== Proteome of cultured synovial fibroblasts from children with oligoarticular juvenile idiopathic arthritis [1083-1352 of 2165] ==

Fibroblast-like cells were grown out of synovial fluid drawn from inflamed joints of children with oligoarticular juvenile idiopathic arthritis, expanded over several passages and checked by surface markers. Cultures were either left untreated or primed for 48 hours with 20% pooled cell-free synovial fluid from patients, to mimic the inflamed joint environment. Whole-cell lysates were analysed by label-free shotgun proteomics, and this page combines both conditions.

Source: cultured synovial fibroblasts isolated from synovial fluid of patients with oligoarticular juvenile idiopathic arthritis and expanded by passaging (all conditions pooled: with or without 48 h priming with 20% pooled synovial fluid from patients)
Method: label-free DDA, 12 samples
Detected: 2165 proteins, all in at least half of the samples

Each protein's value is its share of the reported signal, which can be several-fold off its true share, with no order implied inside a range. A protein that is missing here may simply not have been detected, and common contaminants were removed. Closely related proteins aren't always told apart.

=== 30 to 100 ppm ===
Symbol,Protein id,Protein name
ABI1,Q8IZP0,Abl interactor 1
ACAA1,P09110,"3-ketoacyl-CoA thiolase, peroxisomal"
ACAA2,P42765,"3-ketoacyl-CoA thiolase, mitochondrial"
ACAN,P16112,Aggrecan core protein
AHCY,P23526,Adenosylhomocysteinase
AP2B1,P63010,AP-2 complex subunit beta
APMAP,Q9HDC9,Adipocyte plasma membrane-associated protein
APRT,P07741,Adenine phosphoribosyltransferase
ARFIP1,P53367,Arfaptin-1
ARL6IP4,Q66PJ3,ADP-ribosylation factor-like protein 6-interacting protein 4
ATL3,Q6DD88,Atlastin-3
ATP1B3,P54709,Sodium/potassium-transporting ATPase subunit beta-3
ATP2A2,P16615,Sarcoplasmic/endoplasmic reticulum calcium ATPase 2
ATP2B4,P23634,Plasma membrane calcium-transporting ATPase 4
ATP6V1F,Q16864,V-type proton ATPase subunit F
BGN,P21810,Biglycan
BICD2,Q8TD16,Protein bicaudal D homolog 2
C4A,P0C0L4,Complement C4-A
CACNA2D1,P54289,Voltage-dependent calcium channel subunit alpha-2/delta-1
CCS,O14618,Copper chaperone for superoxide dismutase
CCT3,P49368,T-complex protein 1 subunit gamma
CCT5,P48643,T-complex protein 1 subunit epsilon
CDC42EP2,O14613,Cdc42 effector protein 2
CHLSN,Q9BRJ6,Protein cholesin
CISD2,Q8N5K1,CDGSH iron-sulfur domain-containing protein 2
CNN1,P51911,Calponin-1
COA7,Q96BR5,Cytochrome c oxidase assembly factor 7
COMMD8,Q9NX08,COMM domain-containing protein 8
COPB1,P53618,Coatomer subunit beta
COPRS,Q9NQ92,Coordinator of PRMT5 and differentiation stimulator
COPS8,Q99627,COP9 signalosome complex subunit 8
COX7A2,P14406,"Cytochrome c oxidase subunit 7A2, mitochondrial"
CRELD1,Q96HD1,Protein disulfide isomerase CRELD1
CRELD2,Q6UXH1,Protein disulfide isomerase CRELD2
CRIP1,P50238,Cysteine-rich protein 1
CRTAP,O75718,Cartilage-associated protein
CSE1L,P55060,Exportin-2
CSRP1,P21291,Cysteine and glycine-rich protein 1
CYB5B,O43169,Cytochrome b5 type B
CZIB,Q9NWV4,CXXC motif containing zinc binding protein
DCUN1D1,Q96GG9,DCN1-like protein 1
DDX19B,Q9UMR2,ATP-dependent RNA helicase DDX19B
DDX21,Q9NR30,Nucleolar RNA helicase 2
DKC1,O60832,H/ACA ribonucleoprotein complex subunit DKC1
DNASE2,O00115,Deoxyribonuclease-2-alpha
DOHH,Q9BU89,Deoxyhypusine hydroxylase
DR1,Q01658,Protein Dr1
DTYMK,P23919,Thymidylate kinase
DYNC1LI1,Q9Y6G9,Cytoplasmic dynein 1 light intermediate chain 1
ECHS1,P30084,"Enoyl-CoA hydratase, mitochondrial"
ECI1,P42126,"Enoyl-CoA delta isomerase 1, mitochondrial"
EIF1AD,Q8N9N8,Probable RNA-binding protein EIF1AD
EIF3A,Q14152,Eukaryotic translation initiation factor 3 subunit A
EIF3K,Q9UBQ5,Eukaryotic translation initiation factor 3 subunit K
ENY2,Q9NPA8,Transcription and mRNA export factor ENY2
EPB41L3,Q9Y2J2,Band 4.1-like protein 3
EPN2,O95208,Epsin-2
EPS8,Q12929,Epidermal growth factor receptor kinase substrate 8
ERO1A,Q96HE7,ERO1-like protein alpha
FAH,P16930,Fumarylacetoacetase
FAM107B,Q9H098,Protein FAM107B
FAM136A,Q96C01,Protein FAM136A
FAM50A,Q14320,Protein FAM50A
FBN1,P35555,Fibrillin-1
FH,P07954,"Fumarate hydratase, mitochondrial"
FIP1L1,Q6UN15,Pre-mRNA 3'-end-processing factor FIP1
FKBP14,Q9NWM8,Peptidyl-prolyl cis-trans isomerase FKBP14
FKBP5,Q13451,Peptidyl-prolyl cis-trans isomerase FKBP5
FKBP7,Q9Y680,Peptidyl-prolyl cis-trans isomerase FKBP7
FSCN1,Q16658,Fascin
FTSJ3,Q8IY81,pre-rRNA 2'-O-ribose RNA methyltransferase FTSJ3
GET3,O43681,ATPase GET3
GGH,Q92820,Gamma-glutamyl hydrolase
GYG1,P46976,Glycogenin-1
H1-1,Q02539,Histone H1.1
HCLS1,P14317,Hematopoietic lineage cell-specific protein
HLA-DRA,P01903,"HLA class II histocompatibility antigen, DR alpha chain"
HNRNPA0,Q13151,Heterogeneous nuclear ribonucleoprotein A0
HNRNPH1,P31943,Heterogeneous nuclear ribonucleoprotein H
HNRNPR,O43390,Heterogeneous nuclear ribonucleoprotein R
HRG,P04196,Histidine-rich glycoprotein
HS1BP3,Q53T59,HCLS1-binding protein 3
ICAM3,P32942,Intercellular adhesion molecule 3
IGFBP4,P22692,Insulin-like growth factor-binding protein 4
IK,Q13123,Protein Red
ISCA2,Q86U28,"Iron-sulfur cluster assembly 2 homolog, mitochondrial"
JAM3,Q9BX67,Junctional adhesion molecule C
JCAD,Q9P266,Junctional cadherin 5-associated protein
LAMB1,P07942,Laminin subunit beta-1
LBH,Q53QV2,Protein LBH
LIN7C,Q9NUP9,Protein lin-7 homolog C
LSM14A,Q8ND56,Protein LSM14 homolog A
LTV1,Q96GA3,Protein LTV1 homolog
MAGED2,Q9UNF1,Melanoma-associated antigen D2
MAP1LC3B,Q9GZQ8,Microtubule-associated protein 1 light chain 3 beta
MRC2,Q9UBG0,C-type mannose receptor 2
MT-CO2,P00403,Cytochrome c oxidase subunit 2
MT1X,P80297,Metallothionein-1X
MYH11,P35749,Myosin-11
MYLK,Q15746,"Myosin light chain kinase, smooth muscle"
NARS1,O43776,"Asparagine--tRNA ligase, cytoplasmic"
NAV1,Q8NEY1,Neuron navigator 1
NCS1,P62166,Neuronal calcium sensor 1
NDUFA4L2,Q9NRX3,NADH dehydrogenase [ubiquinone] 1 alpha subcomplex subunit 4-like 2
NDUFAF2,Q8N183,NADH dehydrogenase [ubiquinone] 1 alpha subcomplex assembly factor 2
NEGR1,Q7Z3B1,Neuronal growth regulator 1
NOMO1,Q15155,BOS complex subunit NOMO1
NOP16,Q9Y3C1,Nucleolar protein 16
NOP56,O00567,Nucleolar protein 56
NPC1,O15118,NPC intracellular cholesterol transporter 1
NPEPPS,P55786,Puromycin-sensitive aminopeptidase
PAICS,P22234,Bifunctional phosphoribosylaminoimidazole carboxylase/phosphoribosylaminoimidazole succinocarboxamide synthetase
PAIP1,Q9H074,Polyadenylate-binding protein-interacting protein 1
PAK2,Q13177,Serine/threonine-protein kinase PAK 2
PBDC1,Q9BVG4,Protein PBDC1
PCBD1,P61457,Pterin-4-alpha-carbinolamine dehydratase
PFDN4,Q9NQP4,Prefoldin subunit 4
PGM1,P36871,Phosphoglucomutase-1
PHAX,Q9H814,Phosphorylated adapter RNA export protein
PHLDB1,Q86UU1,Pleckstrin homology-like domain family B member 1
PLPBP,O94903,Pyridoxal phosphate homeostasis protein
PLXNB2,O15031,Plexin-B2
POLE3,Q9NRF9,DNA polymerase epsilon subunit 3
POLR1G,O15446,DNA-directed RNA polymerase I subunit RPA34
PPIF,P30405,"Peptidyl-prolyl cis-trans isomerase F, mitochondrial"
PPP1R11,O60927,E3 ubiquitin-protein ligase PPP1R11
PPP2CB,P62714,Serine/threonine-protein phosphatase 2A catalytic subunit beta isoform
PQBP1,O60828,Polyglutamine-binding protein 1
PRCC,Q92733,Proline-rich protein PRCC
PROCR,Q9UNN8,Endothelial protein C receptor
PRPF40A,O75400,Pre-mRNA-processing factor 40 homolog A
PRRC1,Q96M27,Protein PRRC1
PSMB10,P40306,Proteasome subunit beta type-10
PSMB8,P28062,Proteasome subunit beta type-8
PSMC1,P62191,26S proteasome regulatory subunit 4
PSMC4,P43686,26S proteasome regulatory subunit 6B
PSMC6,P62333,26S proteasome regulatory subunit 10B
PSMD10,O75832,26S proteasome non-ATPase regulatory subunit 10
PSMD7,P51665,26S proteasome non-ATPase regulatory subunit 7
PTK2,Q05397,Focal adhesion kinase 1
PTRHD1,Q6GMV3,Putative peptidyl-tRNA hydrolase PTRHD1
QKI,Q96PU8,KH domain-containing RNA-binding protein QKI
RAB10,P61026,Ras-related protein Rab-10
RAB11FIP5,Q9BXF6,Rab11 family-interacting protein 5
RABEP1,Q15276,Rab GTPase-binding effector protein 1
RAC1,P63000,Ras-related C3 botulinum toxin substrate 1
RAPH1,Q70E73,Ras-associated and pleckstrin homology domains-containing protein 1
RBM10,P98175,RNA-binding protein 10
REPS1,Q96D71,RalBP1-associated Eps domain-containing protein 1
RNF13,O43567,E3 ubiquitin-protein ligase RNF13
RPL18A,Q02543,Large ribosomal subunit protein eL20
RPL3,P39023,Large ribosomal subunit protein uL3
RPL35A,P18077,Large ribosomal subunit protein eL33
RPL36,Q9Y3U8,Large ribosomal subunit protein eL36
RPL38,P63173,Large ribosomal subunit protein eL38
RPS26,P62854,Small ribosomal subunit protein eS26
RSU1,Q15404,Ras suppressor protein 1
RUVBL1,Q9Y265,RuvB-like 1
SBDS,Q9Y3A5,Ribosome maturation protein SBDS
SCPEP1,Q9HB40,Retinoid-inducible serine carboxypeptidase
SDC4,P31431,Syndecan-4
SELENBP1,Q13228,Methanethiol oxidase
SEPTIN11,Q9NVA2,Septin-11
SETD7,Q8WTS6,Histone-lysine N-methyltransferase SETD7
SLC25A24,Q6NUK1,Mitochondrial adenyl nucleotide antiporter SLC25A24
SMAP,O00193,Small acidic protein
SNRPA1,P09661,U2 small nuclear ribonucleoprotein A'
SNRPB,P14678,Small nuclear ribonucleoprotein-associated proteins B and B'
SNRPB2,P08579,U2 small nuclear ribonucleoprotein B''
SNU13,P55769,NHP2-like protein 1
SON,P18583,Protein SON
SPAG7,O75391,Sperm-associated antigen 7
SPATS2L,Q9NUQ6,SPATS2-like protein
SPC24,Q8NBT2,Kinetochore protein Spc24
SRP72,O76094,Signal recognition particle subunit SRP72
SRPRB,Q9Y5M8,Signal recognition particle receptor subunit beta
STRAP,Q9Y3F4,Serine-threonine kinase receptor-associated protein
STUB1,Q9UNE7,E3 ubiquitin-protein ligase CHIP
SUMO1,P63165,Small ubiquitin-related modifier 1
SVIL,O95425,Supervillin
SWAP70,Q9UH65,Switch-associated protein 70
SYNM,O15061,Synemin
TAGLN3,Q9UI15,Transgelin-3
TCEAL4,Q96EI5,Transcription elongation factor A protein-like 4
TERF2IP,Q9NYB0,Telomeric repeat-binding factor 2-interacting protein 1
TIMM9,Q9Y5J7,Mitochondrial import inner membrane translocase subunit Tim9
TMED10,P49755,Transmembrane emp24 domain-containing protein 10
TNFAIP8,O95379,Tumor necrosis factor alpha-induced protein 8
TNPO1,Q92973,Transportin-1
TOMM34,Q15785,Mitochondrial import receptor subunit TOM34
TRAPPC3,O43617,Trafficking protein particle complex subunit 3
TRIP10,Q15642,Cdc42-interacting protein 4
TUBB2A,Q13885,Tubulin beta-2A chain
TWSG1,Q9GZX9,Twisted gastrulation protein homolog 1
U2AF2,P26368,Splicing factor U2AF 65 kDa subunit
UAP1,Q16222,UDP-N-acetylhexosamine pyrophosphorylase
UBE2R2,Q712K3,Ubiquitin-conjugating enzyme E2 R2
UBE2V2,Q15819,Ubiquitin-conjugating enzyme E2 variant 2
UBFD1,O14562,Ubiquitin domain-containing protein UBFD1
UBQLN4,Q9NRR5,Ubiquilin-4
USP14,P54578,Ubiquitin carboxyl-terminal hydrolase 14
UTP14A,Q9BVJ6,U3 small nucleolar RNA-associated protein 14 homolog A
VAMP5,O95183,Vesicle-associated membrane protein 5
VDAC1,P21796,Non-selective voltage-gated ion channel VDAC1
VTI1B,Q9UEU0,Vesicle transport through interaction with t-SNAREs homolog 1B
WASHC2A,Q641Q2,WASH complex subunit 2A
WDR1,O75083,WD repeat-containing protein 1
ZC3H14,Q6PJT7,Zinc finger CCCH domain-containing protein 14
ZNF428,Q96B54,Zinc finger protein 428

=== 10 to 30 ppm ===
Gene,Protein id,Description
ADD3,Q9UEY8,Gamma-adducin
AGFG1,P52594,Arf-GAP domain and FG repeat-containing protein 1
ANXA7,P20073,Annexin A7
ARCN1,P48444,Coatomer subunit delta
ASDURF,L0R819,ASNSD1 upstream open reading frame protein
BACC1,Q8IXM2,BPTF-associated chromatin complex component 1
BCAT1,P54687,"Branched-chain-amino-acid aminotransferase, cytosolic"
BSDC1,Q9NW68,BSD domain-containing protein 1
C11orf98,E9PRG8,Uncharacterized protein C11orf98
C4B,P0C0L5,Complement C4-B
CBR1,P16152,Carbonyl reductase [NADPH] 1
CCDC86,Q9H6F5,Coiled-coil domain-containing protein 86
CD9,P21926,CD9 antigen
CFAP36,Q96G28,Cilia- and flagella-associated protein 36
COX6C,P09669,Cytochrome c oxidase subunit 6C
CRABP2,P29373,Cellular retinoic acid-binding protein 2
CYBRD1,Q53TN4,Plasma membrane ascorbate-dependent reductase CYBRD1
DDX17,Q92841,Probable ATP-dependent RNA helicase DDX17
DDX39A,O00148,ATP-dependent RNA helicase DDX39A
DTD1,Q8TEA8,D-aminoacyl-tRNA deacylase 1
FAM177A1,Q8N128,Protein FAM177A1
FUBP3,Q96I24,Far upstream element-binding protein 3
H2BC21,Q16778,Histone H2B type 2-E
HK1,P19367,Hexokinase-1
JUND,P17535,Transcription factor JunD
LAP3,P28838,Cytosol aminopeptidase
LUC7L2,Q9Y383,Putative RNA-binding protein Luc7-like 2
MAN2B1,O00754,Lysosomal alpha-mannosidase
MFAP1,P55081,Microfibrillar-associated protein 1
MSRB3,Q8IXL7,Methionine-R-sulfoxide reductase B3
MYH10,P35580,Myosin-10
NANS,Q9NR45,N-acetylneuraminate-9-phosphate synthase
NDUFA7,O95182,NADH dehydrogenase [ubiquinone] 1 alpha subcomplex subunit 7
NDUFS8,O00217,"NADH dehydrogenase [ubiquinone] iron-sulfur protein 8, mitochondrial"
NECAP2,Q9NVZ3,Adaptin ear-binding coat-associated protein 2
NUP153,P49790,Nuclear pore complex protein Nup153
PCM1,Q15154,Pericentriolar material 1 protein
PEX14,O75381,Peroxisomal membrane protein PEX14
PFKP,Q01813,"ATP-dependent 6-phosphofructokinase, platelet type"
PLPP3,O14495,Phospholipid phosphatase 3
PNPO,Q9NVS9,Pyridoxine-5'-phosphate oxidase
PSME3IP1,Q9GZU8,PSME3-interacting protein
PYGB,P11216,"Glycogen phosphorylase, brain form"
RBKS,Q9H477,Ribokinase
RECK,O95980,Reversion-inducing cysteine-rich protein with Kazal motifs
RGS10,O43665,Regulator of G-protein signaling 10
RPL13,P26373,Large ribosomal subunit protein eL13
RPL8,P62917,Large ribosomal subunit protein uL2
RWDD1,Q9H446,RWD domain-containing protein 1
TAF7,Q15545,Transcription initiation factor TFIID subunit 7
TFAM,Q00059,"Transcription factor A, mitochondrial"
THY1,P04216,Thy-1 membrane glycoprotein
TOP1,P11387,DNA topoisomerase 1
TOR1AIP2,Q8NFQ8,Torsin-1A-interacting protein 2
TSC22D1,Q15714,TSC22 domain family protein 1
TSC22D2,O75157,TSC22 domain family protein 2
TUBB3,Q13509,Tubulin beta-3 chain
UBL4A,P11441,Ubiquitin-like protein 4A
UTRN,P46939,Utrophin
YLPM1,P49750,YLP motif-containing protein 1
ZNF207,O43670,BUB3-interacting and GLEBS motif-containing protein ZNF207